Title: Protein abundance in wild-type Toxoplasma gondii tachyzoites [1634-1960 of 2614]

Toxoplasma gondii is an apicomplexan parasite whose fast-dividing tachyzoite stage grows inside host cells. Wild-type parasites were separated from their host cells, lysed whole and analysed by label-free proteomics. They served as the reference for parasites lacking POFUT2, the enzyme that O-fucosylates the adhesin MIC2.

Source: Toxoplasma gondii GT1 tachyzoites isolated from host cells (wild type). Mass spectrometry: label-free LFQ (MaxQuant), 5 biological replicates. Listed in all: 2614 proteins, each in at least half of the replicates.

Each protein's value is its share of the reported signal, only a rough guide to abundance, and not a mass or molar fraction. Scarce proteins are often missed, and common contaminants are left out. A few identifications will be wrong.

gene_name	protein_id	description	abundance (ppm)	seen_in
TGGT1_259950	S7UY79	carbonic anhydrase	39	5/5
TGGT1_263280	A0A125YWA2	Transmembrane protein	39	5/5
TGGT1_226020	A0A125YKC1	Transporter, major facilitator family protein	39	4/5
TGGT1_238950	S7VZX5	Putative fatty acyl-CoA desaturase	39	4/5
TGGT1_270010	S7V4Y2	Uncharacterized protein	39	5/5
TGGT1_237110	A0A125YUA4	Putative replication factor C subunit 2	39	5/5
TGGT1_311500	S7W1Y2	ThiF family protein	39	4/5
TGGT1_239800	S7W6E8	Uncharacterized protein	39	5/5
TGGT1_309220	S7W7Q4	GTPase activating protein for Arf protein	39	4/5
TGGT1_280730	S7UTR2	Cytosolic Fe-S cluster assembly factor NUBP1 homolog	39	5/5
TGGT1_297420	S7UKY2	Putative beta-tubulin cofactor D	38	5/5
TGGT1_265410	S7UGX7	Pre-mRNA-processing factor 17	38	5/5
TGGT1_313130	S7W1J7	Nop14-like family protein	38	5/5
TGGT1_251950	S7V029	Ribosomal protein l7/l12 c-terminal domain-containing protein	38	5/5
TGGT1_210360	S7UPR4	RNA helicase	38	5/5
TGGT1_203220	S7WAS8	DEAD/DEAH box helicase domain-containing protein	38	5/5
TGGT1_207450	A0A125YNQ4	RNA-splicing ligase RtcB homolog	38	5/5
TGGT1_289320	A0A125YW64	Casein kinase I	38	5/5
TGGT1_290270	S7UP69	SPRY domain-containing protein	38	5/5
TGGT1_239930	S7VZY8	Putative beta-catenin family protein 1	38	4/5
TGGT1_257150	S7UZ75	NOT2 / NOT3 / NOT5 family protein	38	5/5
TGGT1_239630	S7W6H2	Cytidine and deoxycytidylate deaminase zinc-binding region domain-containing protein	38	5/5
TGGT1_216020	A0A125YI55	Peptidase family c78 protein	38	5/5
TGGT1_257340	A0A125YZS8	Ras family protein	38	4/5
TGGT1_234230	S7WBF4	Uncharacterized protein	38	5/5
TGGT1_254300	S7VVJ4	Uncharacterized protein	38	5/5
TGGT1_306540	A0A125YUJ4	ethanolamine kinase	37	5/5
TGGT1_301270	S7VPW4	Tyrosine kinase-like (TKL) protein	37	5/5
TGGT1_313860	S7UU35	Regulator of chromosome condensation (RCC1) repeat-containing protein	37	5/5
TGGT1_208320	S7UJT1	Polynucleotide kinase 3 phosphatase	37	5/5
TGGT1_227990	S7W5W2	Uncharacterized protein	37	4/5
TGGT1_275460	S7UQV5	Transmembrane protein	37	5/5
TGGT1_219150	S7WAE6	Zinc finger, zz type domain-containing protein	37	5/5
TGGT1_260370	A0A125YNF3	AtPH1 family protein	37	5/5
TGGT1_320690	S7VYF8	Gamma-soluble NSF attachment protein	36	5/5
TGGT1_271760	S7V3S9	Seryl-tRNA synthetase (SerRS2)	36	5/5
TGGT1_315150	S7ULH3	Putative eukaryotic initiation factor-4E	36	5/5
TGGT1_252340	S7UNE9	Uncharacterized protein	36	5/5
TGGT1_269700	S7WKQ0	protein-serine/threonine phosphatase	36	5/5
TGGT1_263440	S7UY13	Ribosome biogenesis protein NOP53	36	5/5
TGGT1_228750	S7UXI1	non-specific serine/threonine protein kinase	36	5/5
TGGT1_246730	S7W9L9	rRNA-processing protein EBP2	36	5/5
TGGT1_320450	S7VSP0	Ribosome biogenesis regulatory protein	36	5/5
TGGT1_285840	S7VWJ4	RAP domain-containing protein	36	5/5
TGGT1_225120	S7UW30	Uncharacterized protein	36	4/5
TGGT1_314080	S7UTH7	Uncharacterized protein	36	5/5
TGGT1_216120	S7W0L8	Uncharacterized protein	36	5/5
TGGT1_321570	A0A125YY87	Beta-hydroxyacyl-acyl carrier protein dehydratase (FABZ)	36	4/5
TGGT1_202550	S7UV08	NLI interacting factor family phosphatase	36	5/5
TGGT1_215230	S7VYN7	RNA recognition motif-containing protein	36	5/5
TGGT1_201710	A0A125YMJ9	WD domain, G-beta repeat-containing protein	36	5/5
TGGT1_219080	S7V1M7	Putative edge expressed protein	36	4/5
TGGT1_258820	S7W7M5	Transmembrane protein	36	5/5
TGGT1_233680	S7WC45	Nuclear migration protein nudC	35	5/5
TGGT1_278370	S7V026	Toxoplasma gondii family A protein	35	5/5
TGGT1_257160	S7UYY9	Uncharacterized protein	35	3/5
TGGT1_233160	S7WC14	Homeodomain-like domain protein	35	5/5
TGGT1_240510	S7W0B0	Uncharacterized protein	35	5/5
TGGT1_224960	S7UW55	Preprotein translocase subunit Sec66	35	4/5
TGGT1_207990	A0A125YWK0	Putative rRNA methyltransferase	35	4/5
TGGT1_259040	S7W7C5	Transmembrane protein	35	5/5
TGGT1_321450	S7VRY8	Myb family DNA-binding domain-containing protein	35	5/5
TGGT1_233820	S7V3L5	DNA polymerase epsilon subunit B protein	35	5/5
TGGT1_213072	S7VWX8	Sec1 family protein	35	4/5
TGGT1_275370	S7UQN6	SAG-related sequence SRS47C	35	5/5
TGGT1_222430	S7W024	HECT-domain (Ubiquitin-transferase) domain-containing protein	35	5/5
TGGT1_311290	A0A125YHT1	very-long-chain (3R)-3-hydroxyacyl-CoA dehydratase	35	5/5
TGGT1_269900	S7V459	WD domain, G-beta repeat-containing protein	35	5/5
TGGT1_301160	S7UHG9	SAG-related sequence SRS19C	35	5/5
TGGT1_294330	S7UIL3	EGF family domain-containing protein	35	5/5
TGGT1_242380	S7W0L5	Elongation of fatty acids protein	35	5/5
TGGT1_309290	S7W7P9	5'-deoxynucleotidase	35	5/5
TGGT1_252420	S7UNH6	Histone arginine methyltransferase PRMT3	35	5/5
TGGT1_228200	S7UWY3	Vacuolar (H+)-atpase g subunit protein	35	5/5
TGGT1_208780	A0A125YLA5	SUMO-conjugating enzyme UBC9	35	5/5
TGGT1_297960A	S7UKR5	Rhoptry neck protein RON6	34	5/5
TGGT1_304660	S7UUE1	Prostaglandin E synthase 2	34	5/5
TGGT1_253040	S7UME3	Actin-related protein ARP4A	34	4/5
TGGT1_230140	S7V303	Vacuolar sorting protein 9 (Vps9) domain-containing protein	34	5/5
TGGT1_214760	S7URF8	Erythronate-4-phosphate dehydrogenase domain-containing protein	34	4/5
TGGT1_305810	S7VWD6	Transmembrane protein	34	5/5
TGGT1_224110	S7WBV2	Putative adhesion regulating molecule region protein	34	4/5
TGGT1_224205	S7W4P2	Putative ER lumen protein retaining receptor	34	5/5
TGGT1_225880	S7UWL1	UDP-glucose 4-epimerase	34	5/5
TGGT1_261780	S7W715	Microneme protein MIC7	34	5/5
TGGT1_229490	S7V2L7	Tetratricopeptide repeat-containing protein	34	5/5
TGGT1_260170	S7WEH9	Elongation factor G, mitochondrial	34	4/5
TGGT1_304670	S7W2W6	Leucine rich repeat-containing protein	34	5/5
TGGT1_285750	S7VWK1	6,7-dihydropteridine reductase	34	4/5
TGGT1_262390	S7UYB4	Oxidation resistance protein 1	34	5/5
TGGT1_254770	A0A125YNY7	Ser/Thr phosphatase family protein	34	5/5
TGGT1_237230	S7UQ33	Transmembrane protein	34	5/5
TGGT1_320640	S7VYF1	peptidylprolyl isomerase	34	5/5
TGGT1_263420	S7UXP7	Ubiquitin-specific protease USP4	33	5/5
TGGT1_286710	A0A125YTX8	Zinc finger, c2h2 type domain-containing protein	33	4/5
TGGT1_214820	S7W5T1	G-patch domain-containing protein	33	5/5
TGGT1_217000	S7VUQ1	Uncharacterized protein	33	5/5
TGGT1_289550	A0A125YPU8	WD domain, G-beta repeat-containing protein	33	5/5
TGGT1_226720	S7UXF7	Translin family protein	33	5/5
TGGT1_224220	S7UWK0	Serine/threonine-protein phosphatase	33	5/5
TGGT1_283710	A0A125YW31	Longevity-assurance protein (LAG1) domain-containing protein	33	5/5
TGGT1_288570	S7UPH8	Uncharacterized protein	33	5/5
TGGT1_219440	S7V279	Cleavage and polyadenylation specificity factor subunit 2	33	5/5
TGGT1_216580	S7VUK3	Uncharacterized protein	33	5/5
TGGT1_315810	S7VUV9	tRNA nucleotidyltransferase/poly(A) polymerase family protein	33	5/5
TGGT1_258230	S7WET0	Rhoptry kinase family protein ROP20	33	5/5
TGGT1_252440	S7VW45	Peptidase c13 family protein	33	5/5
TGGT1_202572	S7UVI8	Dolichyl-diphosphooligosaccharide--protein glycosyltransferase subunit 1	33	5/5
TGGT1_247930	A0A125YUN5	SNARE domain-containing protein	33	4/5
TGGT1_215360	S7W552	Transmembrane protein	33	5/5
TGGT1_306910	S7USY0	Proteasome non-ATPase 26S subunit	33	4/5
TGGT1_236560	S7URL5	Uncharacterized protein	33	4/5
TGGT1_224330	S7UW24	Proteasome activator pa28 beta subunit protein	33	5/5
TGGT1_211390	S7UJQ9	THIF-type NAD/FAD binding fold domain-containing protein	32	5/5
TGGT1_319300	S7UK28	Glycosylphosphatidylinositol anchor attachment protein 1	32	4/5
TGGT1_254490	S7UN37	Sel1 repeat-containing protein	32	5/5
TGGT1_286560	A0A125YNH5	U6 snRNA-associated Sm family protein	32	4/5
TGGT1_219130	S7V1M4	NADPH-glutathione reductase	32	5/5
TGGT1_306560	S7UIH5	Nucleoporin FG repeat region protein	32	5/5
TGGT1_206580	S7W9L4	Formin FRM2	32	5/5
TGGT1_273850	S7V3H4	Nucleoporin NSP1-like C-terminal domain-containing protein	32	5/5
TGGT1_228100	S7WD55	WD domain, G-beta repeat-containing protein	32	5/5
TGGT1_216410	A0A125YJH9	Apicomplexan specific protein	32	5/5
TGGT1_238410	S7VZR3	Uncharacterized protein	32	4/5
TGGT1_207430	S7VSK0	DEAD box protein 1	32	4/5
TGGT1_209060	S7VS95	Thrombospondin type 1 domain-containing protein	32	5/5
TGGT1_219790B	S7WAM1	Pre-mRNA processing factor PRP3	32	5/5
TGGT1_216770	S7ULY9	Transmembrane protein	32	4/5
TGGT1_295730	A0A125YLF9	Tetratricopeptide repeat-containing protein	32	5/5
TGGT1_201150	S7WB84	Heavy metal translocating P-type ATPase subfamily protein	31	5/5
TGGT1_310310	S7W167	WD domain, G-beta repeat-containing protein	31	4/5
TGGT1_311750	A0A125YLG3	Mago binding protein	31	5/5
TGGT1_263220	S7UXZ3	Rhoptry kinase family protein ROP21	31	5/5
TGGT1_310210	S7US97	Transmembrane protein	31	5/5
TGGT1_248890	S7WGJ5	Actin-like protein ALP3b	31	4/5
TGGT1_222350	S7VU03	Uncharacterized protein	31	4/5
TGGT1_205680	S7W9X6	Transmembrane protein	31	5/5
TGGT1_288040	S7UQ67	Uncharacterized protein	31	5/5
TGGT1_279430	A0A125YTW7	Cwf18 pre-mRNA splicing factor protein	31	4/5
TGGT1_219300	A0A125YHI6	Ran binding protein	31	4/5
LSM5	A0A125YYF1	U6 snRNA-associated Sm-like protein LSm5	31	4/5
TGGT1_309190	S7UT41	Uncharacterized protein	31	5/5
TGGT1_244380	S7VMZ6	Splicing factor Cactin	31	5/5
TGGT1_214110	S7UR15	Yip1 domain-containing protein	31	5/5
TGGT1_231590	S7V3H6	SGS domain-containing protein	31	5/5
TGGT1_262910	A0A125YJZ9	NADH-cytochrome b5 reductase	31	4/5
TGGT1_229690	S7V2J5	Putative autophagy-related protein 7 atg7	31	5/5
TGGT1_264760	S7UGS9	Oxysterol-binding protein	31	5/5
TGGT1_310180	S7W180	Transmembrane protein	31	4/5
TGGT1_297460	S7VTQ2	Uncharacterized protein	31	5/5
TGGT1_285680	S7UNU2	Putative dihydrolipoamide acyltransferase	30	4/5
TGGT1_278720	S7UZK3	Uncharacterized protein	30	5/5
TGGT1_290940	S7UQ27	Transmembrane 9 superfamily member	30	4/5
TGGT1_232260	A0A125YGI4	Transmembrane protein	30	5/5
TGGT1_320190	A0A125YJX4	SAG-related sequence SRS16B	30	5/5
TGGT1_246930	A0A125YXA3	Calmodulin	30	5/5
TGGT1_226500	S7UWS2	Uncharacterized protein	30	5/5
TGGT1_289190	S7UQF4	Tetratricopeptide repeat-containing protein	30	5/5
TGGT1_310290	S7US89	Regulator of chromosome condensation (RCC1) repeat-containing protein	30	5/5
TGGT1_234560	S7WBI7	Uncharacterized protein	30	5/5
TGGT1_245500	S7WA14	Dipeptidyl peptidase iv (Dpp iv) n-terminal region domain-containing protein	30	5/5
TGGT1_311210	S7W219	Transmembrane protein	30	5/5
TGGT1_287170	S7UP90	Uncharacterized protein	30	5/5
TGGT1_257440	S7UZ11	SCO1/SenC protein	30	5/5
TGGT1_253650	S7UMU2	DnaJ C terminal region domain-containing protein	30	5/5
TGGT1_249170	S7V0C3	Ras family protein	30	5/5
TGGT1_218600	S7WHH5	RNA recognition motif-containing protein	30	5/5
TGGT1_207140	S7UQK0	SAG-related sequence SRS49B	30	5/5
TGGT1_293060	A0A125YSA4	SPRY domain-containing protein	30	5/5
TGGT1_277850	S7W8J4	Trypsin domain-containing protein	30	5/5
TGGT1_233310	S7V314	Xaa-Pro dipeptidase	30	5/5
TGGT1_306270	S7VWL4	Transmembrane protein	30	4/5
TGGT1_266280	S7VQ97	HEAT repeat-containing protein	30	5/5
TGGT1_219200	S7V240	DEAD/DEAH box RNA helicase family protein	30	5/5
TGGT1_230070	S7WBE0	BolA family protein	30	4/5
TGGT1_247020	A0A125YL37	Putative high mobility group protein b1	29	5/5
TGGT1_268790	S7V4L0	Uncharacterized protein	29	4/5
TGGT1_288800	S7VY97	Endonuclease/exonuclease/phosphatase family protein	29	5/5
TGGT1_249680	S7V079	RNA polymerase II associated Paf1 complex component PAF1	29	5/5
TGGT1_239590	S7US24	WD domain, G-beta repeat-containing protein	29	5/5
TGGT1_209690	A0A125YM13	Small nuclear ribonucleoprotein	29	5/5
TGGT1_277710	S7WFZ5	Uncharacterized protein	29	4/5
GC	S7VVK4	Guanylate cyclase	29	5/5
TGGT1_281490	A0A125YZ51	glutaminase	29	4/5
TGGT1_265110	S7VW90	Putative ribosome biogenesis protein	29	5/5
TGGT1_202890	S7UUR3	Uncharacterized protein	29	4/5
TGGT1_227390	S7UX38	SET domain-containing protein	29	5/5
TGGT1_229940	S7WBF7	peptidylprolyl isomerase	29	5/5
TGGT1_282190	S7WBB0	Hydrolase, NUDIX family protein	29	4/5
TGGT1_216130	A0A125YWQ1	Putative ubiquitin conjugating enzyme E2	29	5/5
TGGT1_238510	S7URW5	RanBP2-type domain-containing protein	28	5/5
TGGT1_219460	S7V1R7	Diphthamide biosynthesis protein 2	28	5/5
TGGT1_363940	S7URB9	Putative transmembrane protein	28	4/5
TGGT1_271100	S7V455	NUC153 domain-containing protein	28	5/5
TGGT1_306000	S7VQV0	AP2 domain transcription factor AP2IX-8	28	5/5
TGGT1_236140	S7W613	Signal recognition particle domain protein	28	5/5
TGGT1_296010	S7UI69	1-phosphatidylinositol 4-kinase	28	5/5
TGGT1_237280	S7UQ40	TLD protein	28	5/5
TGGT1_291880	S7W423	Uncharacterized protein	28	4/5
TGGT1_226680	S7UXG0	Uncharacterized protein	28	5/5
TGGT1_276210	S7UNF6	Phosphoglycerate mutase family protein	28	5/5
TGGT1_254600	S7UN47	Ubiquitin family protein	28	4/5
TGGT1_209450	S7UJE0	Oxidation resistance protein 1	28	5/5
TGGT1_224660	S7W562	Transcription factor s-ii (Tfiis), central domain-containing protein	28	5/5
TGGT1_291980	S7W439	HECT-domain (Ubiquitin-transferase) domain-containing protein	28	5/5
TGGT1_246080	S7V147	NAD dependent epimerase/dehydratase family protein	28	5/5
TGGT1_297160	S7VZN6	Uncharacterized protein	28	5/5
TGGT1_207460B	S7UJV3	Rab5B protein	28	5/5
TGGT1_313970	S7UU29	Phytanoyl-CoA dioxygenase (PhyH) superfamily protein	27	5/5
TGGT1_314540	S7UTB1	Uncharacterized protein	27	5/5
TGGT1_272695	S7V3A4	Transmembrane protein	27	5/5
TGGT1_208750	S7UJH2	RWD domain-containing protein	27	5/5
TGGT1_203970	S7WA79	Dolichyl-diphosphooligosaccharide--protein glycosyltransferase	27	5/5
TGGT1_257070	S7W7Q7	Major ampullate spidroin 2	27	4/5
TGGT1_213067	S7UPB4	Transmembrane protein	27	5/5
TGGT1_263150	A0A125YNK4	Tetratricopeptide repeat-containing protein	27	5/5
TGGT1_262980	S7W6U8	Transmembrane protein	27	5/5
TGGT1_300240	A0A125YUL5	Putative syntaxin 6 protein	27	4/5
TGGT1_222400	S7UL93	Transmembrane protein	27	4/5
TGGT1_270840	S7V536	Poly [ADP-ribose] polymerase	27	5/5
TGGT1_213740	S7UPB0	Methyltransferase domain-containing protein	27	4/5
TGGT1_282140	S7WBB6	Cwf21 protein	27	5/5
TGGT1_294280	A0A125YKM0	HECT-type E3 ubiquitin transferase	27	5/5
TGGT1_305070	S7UI57	Uncharacterized protein	27	5/5
TGGT1_254500	S7W207	WD domain, G-beta repeat-containing protein	26	4/5
TGGT1_204310	S7W359	Transmembrane protein	26	5/5
TGGT1_248250	A0A125YKX3	Putative translation initiation factor IF-2	26	5/5
TGGT1_242000	S7W704	DUF51 family protein	26	5/5
TGGT1_289000	S7VYD3	Uncharacterized protein	26	4/5
TGGT1_290980	A0A125YFY9	serine C-palmitoyltransferase	26	4/5
TGGT1_243690	A0A125YVY7	Transmembrane protein	26	5/5
TGGT1_311410	S7UTP7	Putative M phase phosphoprotein MPP10	26	5/5
LSM8	S7WJL9	U6 snRNA-associated Sm-like protein LSm8	26	5/5
TGGT1_316660	S7UL57	Cullin family protein	26	5/5
TGGT1_272230	S7WJH0	Putative heat shock protein hslv	26	4/5
TGGT1_253070	S7VVW3	Hydrolase, TatD family protein	26	4/5
TGGT1_293380	S7VRE4	histone acetyltransferase	26	4/5
TGGT1_283730	A0A125YSL5	Transmembrane 9 superfamily member	26	5/5
TGGT1_224240	S7W4N8	Protein phosphatase 2C domain-containing protein	26	5/5
TGGT1_213890	S7UPD1	Myb family DNA-binding domain-containing protein	26	4/5
TGGT1_226440	S7UXH9	SWI2/SNF2-containing protein RAD16	26	5/5
TGGT1_313480	S7W850	Uncharacterized protein	26	5/5
TGGT1_219682	S7WAL4	Protein-serine/threonine kinase	26	5/5
TGGT1_202610	S7UUM4	Protein phosphatase 2C domain-containing protein	26	5/5
TGGT1_285720	S7UN15	GPN-loop GTPase	26	4/5
TGGT1_249360	S7V0G3	RED family protein	26	4/5
TGGT1_295370	A0A125YJ92	Uncharacterized protein	26	5/5
TGGT1_230380	S7WB99	Protein translocation complex, SEC61 gamma subunit	25	3/5
TGGT1_234930	S7UWE3	SAG-related sequence SRS43	25	5/5
TGGT1_260810	A0A125YYC9	Transmembrane protein	25	4/5
TGGT1_270070	A0A125YI54	Synaptobrevin family protein	25	4/5
TGGT1_275350	S7UQW4	TBC domain-containing protein	25	5/5
TGGT1_208970	S7VS87	RNA recognition motif-containing protein	25	5/5
TGGT1_263000	S7UXX4	Beige/BEACH domain-containing protein	25	5/5
TGGT1_217440	S7WA91	HCNGP family protein	25	4/5
TGGT1_297800	S7UJW5	Structural maintenance of chromosomes protein	25	5/5
TGGT1_263430	S7UXD1	3-hydroxyisobutyrate dehydrogenase	25	5/5
TGGT1_206540	S7W2T5	Transmembrane protein	25	5/5
TGGT1_291800	S7UNW4	ADP-ribosylation factor family protein	25	4/5
TGGT1_255410	A0A125YKX0	Transmembrane protein	25	5/5
TGGT1_232060	S7WBQ0	Peptidase family T4 protein	25	4/5
TGGT1_263650	S7W6C3	RNA helicase	25	4/5
TGGT1_214600	S7UQD4	Uncharacterized protein	25	5/5
TGGT1_313990	S7W9B0	CBF/Mak21 family protein	25	5/5
TGGT1_270710	A0A125YK35	WW domain binding protein 11	25	5/5
TGGT1_211090	S7UKQ3	cysteine desulfurase	25	5/5
TGGT1_288290	S7UQ79	Uncharacterized protein	25	5/5
TGGT1_213010	S7UP45	Uncharacterized protein	25	5/5
TGGT1_201840	S7UV48	Aspartyl protease ASP1	25	4/5
TGGT1_301180	S7VPV0	SAG-related sequence SRS19F	25	5/5
TGGT1_318620	S7VT39	RNA-directed RNA polymerase	25	5/5
TGGT1_251730	S7V009	Conserved oligomeric Golgi complex subunit 5 helical domain-containing protein	25	5/5
TGGT1_226950	S7W5T7	IgA-specific metalloendopeptidase	25	5/5
TGGT1_266470	A0A125YRS9	Uncharacterized protein	24	5/5
TGGT1_238040B	S7UQV0	protein disulfide-isomerase	24	4/5
TGGT1_286790	A0A125YP28	Nuclear factor NF2	24	4/5
TGGT1_316650	S7ULZ7	Uncharacterized protein	24	5/5
TGGT1_237570	S7W5H7	[phosphatase 2A protein]-leucine-carboxy methyltransferase	24	5/5
TGGT1_313240	S7W881	RNA helicase	24	5/5
TGGT1_277970	A0A125YFJ5	Dolichol-phosphate mannosyltransferase subunit 1	24	5/5
TGGT1_253080	A0A125YLV2	Replication protein A2	24	5/5
TGGT1_207760	S7VY71	DnaJ C terminal region domain-containing protein	24	5/5
TGGT1_285268	S7W2Z3	DnaJ domain-containing protein	24	5/5
TGGT1_289560	A0A125YFB1	Nuclear cap-binding protein subunit 2	24	5/5
TGGT1_233340	S7V3P8	Uncharacterized protein	24	5/5
TGGT1_233300	S7V300	RhoGAP domain-containing protein	24	5/5
TGGT1_306895	A0A125YJW2	Transmembrane protein	24	3/5
TGGT1_271740	S7WCQ5	Zinc finger PHD-type domain-containing protein	24	5/5
TGGT1_266435	S7UHD6	Uncharacterized protein	24	4/5
TGGT1_242625	S7W745	Midasin	24	4/5
TGGT1_359190	S7UIY6	Leucine rich repeat protein	24	5/5
TGGT1_293300	A0A125YH21	Yip1 domain-containing protein	24	4/5
TGGT1_301410	S7VVX2	ENTH domain-containing protein	24	5/5
TGGT1_203400	S7WAV7	Transmembrane protein	24	5/5
TGGT1_222050	S7UL56	Uncharacterized protein	24	5/5
TGGT1_250330	S7W904	DDRGK domain protein	24	4/5
TGGT1_237470	S7UR63	Glycine cleavage T-protein (Aminomethyl transferase) domain-containing protein	24	4/5
TGGT1_217020	S7UM60	ATPase, AFG1 family protein	24	4/5
TGGT1_237290	S7UR58	Uncharacterized protein	24	5/5
TGGT1_230400	S7WIM8	Rhodanese domain-containing protein	24	4/5
TGGT1_311220	S7W8U8	Sulfite exporter TauE/SafE protein	24	5/5
TGGT1_285190	S7UMY8	Zinc finger, C3HC4 type (RING finger) domain-containing protein	24	5/5
TGGT1_309250	S7US51	AT hook motif-containing protein	24	5/5
TGGT1_264030	S7W6F9	Putative aminotransferase	24	5/5
TGGT1_304970	S7UI68	Cyclin-dependent kinase 2 homolog	24	5/5
TGGT1_280410	S7UUL2	Phosphodiesterase	24	5/5
TGGT1_292010	S7UPQ1	General transcription factor TFIIB	23	5/5
TGGT1_214500	S7VZ88	Ankyrin repeat-containing protein	23	5/5
TGGT1_309010	S7UT07	Putative elongation factor P	23	4/5
TGGT1_221690	S7UKA8	Uncharacterized protein	23	4/5
TGGT1_230580	S7V2V9	Uncharacterized protein	23	5/5
TGGT1_229450	S7WBK8	Uncharacterized protein	23	5/5
TGGT1_207930	S7UJQ8	Phosphatidylethanolamine-binding protein	23	4/5
TGGT1_266030	S7UGR0	Pre-mRNA-splicing factor 38	23	5/5
TGGT1_226690	S7UWQ5	Transmembrane protein	23	5/5
TGGT1_356300	S7UWB7	DNA-directed RNA polymerase	23	4/5
TGGT1_288350	S7UPG1	NF-kappa-B-activating protein C-terminal domain-containing protein	23	4/5
TGGT1_293320	S7UIT6	Transmembrane protein	23	5/5
TGGT1_217220	S7VUP6	E3 ubiquitin protein ligase	23	4/5
TGGT1_213610	S7W3J1	Transmembrane protein	23	5/5
TGGT1_277510	S7UZZ7	Cytoplasmic dynein intermediate chain	23	5/5
TGGT1_312618	S7USN3	Apoptosis antagonizing transcription factor	23	5/5
TGGT1_261430	S7UY85	Transmembrane protein	23	5/5
TGGT1_248130	S7WHB8	Uncharacterized protein	23	4/5
TGGT1_243410	S7VTP0	peptidylprolyl isomerase	23	5/5
TGGT1_275990	S7UMP3	Uncharacterized protein	23	5/5
TGGT1_216210	S7W0K6	Uncharacterized protein	23	5/5